## Mus musculus Masp2 (Mannan-binding lectin serine protease 2)

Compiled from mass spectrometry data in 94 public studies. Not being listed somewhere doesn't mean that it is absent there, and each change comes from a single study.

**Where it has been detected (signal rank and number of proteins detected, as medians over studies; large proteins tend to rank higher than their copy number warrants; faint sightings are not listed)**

synovial fluid [rank 170 of 2000 (1 study)]
ascites [rank 200 of 1500 (2 studies, 170 to 230)]
blood plasma [rank 140 of 450 (18 studies, middle half 120 to 170)]
blood serum [rank 140 of 430 (6 studies, 91 to 160)]
efferent mesenteric lymph [rank 160 of 350 (1 study)]
afferent mesenteric lymph [rank 160 of 330 (1 study)]
blood plasma (Mus musculus with Candida albicans) [rank 180 of 300 (1 study)]
adipose tissue [rank 1600 of 6500 (1 study)]
urine [rank 1100 of 2000 (1 study)]
cerebrospinal fluid [rank 1100 of 1800 (1 study)]
quadriceps muscle [rank 1600 of 4000 (1 study)]
glomerulus [rank 1700 of 4000 (3 studies, 1600 to 5400)]
thoracic aorta [rank 2500 of 7900 (1 study)]
cecal submucosal edema [rank 1400 of 2100 (1 study)]
subcutaneous white adipose tissue [rank 2500 of 6100 (3 studies, 2400 to 3300)]
epididymal white adipose tissue [rank 2800 of 6700 (2 studies, 1900 to 3600)]
aorta [rank 2200 of 4400 (3 studies, 1300 to 2200)]
heart [rank 2600 of 5900 (4 studies, 1700 to 3800)]
tendon [rank 2100 of 3600 (1 study)]
heart left ventricle [rank 2600 of 5100 (1 study)]
liver [rank 3200 of 6500 (22 studies, middle half 2800 to 3600)]
subcutaneous adipose tissue [rank 3200 of 6200 (2 studies, 1200 to 5100)]
visceral adipose tissue [rank 3300 of 6300 (2 studies, 1500 to 5100)]
brown adipose tissue [rank 3300 of 6000 (3 studies, 3000 to 5000)]
lung [rank 3800 of 7700 (4 studies, 2700 to 5200)]
hepatocytes [rank 3900 of 7700 (2 studies, 3400 to 4500)]
bloodstream-form parasites (Trypanosoma brucei brucei with Mus musculus) [rank 3300 of 5300 (1 study)]
right atrium [rank 3500 of 5500 (1 study)]
left atrium [rank 3600 of 5500 (1 study)]
testis [rank 4700 of 8400 (1 study)]
gonadal adipose tissue [rank 4100 of 6400 (1 study)]
neuroblastoma tumor [rank 4800 of 8200 (2 studies, 4300 to 5400)]
kidney [rank 4600 of 7000 (4 studies, 4000 to 6200)]
kidney glomerulus [rank 5600 of 8800 (1 study)]

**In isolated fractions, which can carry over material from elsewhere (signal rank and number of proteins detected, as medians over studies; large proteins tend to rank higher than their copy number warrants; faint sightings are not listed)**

blood serum, glycoprotein enrichment [rank 78 of 600 (1 study)]
blood serum, depleted of abundant proteins [rank 150 of 780 (3 studies, 140 to 560)]
blood plasma, extracellular vesicles [rank 220 of 1700 (2 studies, 200 to 240)]
primary hepatocytes, culture medium [rank 400 of 2900 (1 study)]
liver, membranes [rank 920 of 3500 (1 study)]

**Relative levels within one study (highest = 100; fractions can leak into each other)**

liver 100, kidney 59, brain 30

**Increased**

aorta arch of adult male Ldlr-/- mice | high-fat diet vs normal chow diet | 2.7× (n=5)
interscapular brown adipose tissue of mice | high-fat diet vs normal chow diet | 1.9× (n=4)
inguinal white adipose tissue of adult male C57BL/6J mice | high-fat diet-induced obesity vs chow-fed control | 1.9× (n=5)
mitochondria isolated from liver of adult C3H/HeJ mice | DEN-induced tumor vs saline-treated liver | 1.9× (n=8)
mitochondria isolated from liver of adult C3H/HeJ mice | DEN-induced tumor vs nontumor tissue of DEN-treated mice | 1.9× (n=9)
superior mesenteric artery of 14-week-old mice | smooth muscle-specific LRP1 knockout vs wild type | 8.1× (n=4)
24 h urine collections from adult LRP2(fl/fl);apoE-Cre mice | proximal tubule megalin deletion vs Cre-negative control, before cardiac arrest and CPR | 29× (n=2)

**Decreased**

blood plasma of C57BL/6J wild-type mice | Candida albicans infection vs naive, in wild-type mice | 1.7× (n=6)
blood plasma of 8-week-old C57BL/6J wild-type mice | yeast infection (72 h) vs naive, in wild-type mice | 1.7× (n=6)
blood plasma of C57BL/6 (Black) mice | 5 days after Trypanosoma brucei brucei infection vs before infection, in control Black mice | 3.6× (n=4)
blood plasma of haptoglobin-knockout mice | 5 days after Trypanosoma brucei brucei infection vs before infection, in haptoglobin-knockout mice | 2.6× (n=4)
blood plasma of C57BL/6 (Black) mice | 12 days after Trypanosoma brucei brucei infection vs before infection, in control Black mice | 2.1× (n=3)
blood plasma of haptoglobin-knockout mice | 12 days after Trypanosoma brucei brucei infection vs before infection, in haptoglobin-knockout mice | 1.9× (n=3)
serum of adult male DBA/2 mice | malaria-associated ARDS at 9 days post-infection vs uninfected control | 4.4× (n=4)
livers of adult female mice after 24 h fasting | hepatocyte Tsc1 knockout with RagA GTP vs wild type | 1.5× (n=4)
liver of mice | liver-specific Lonp1 knockout vs wild type | 2.1× (n=3)

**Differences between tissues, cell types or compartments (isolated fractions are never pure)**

Mus musculus | liver vs brain | 3.3× higher (n=2)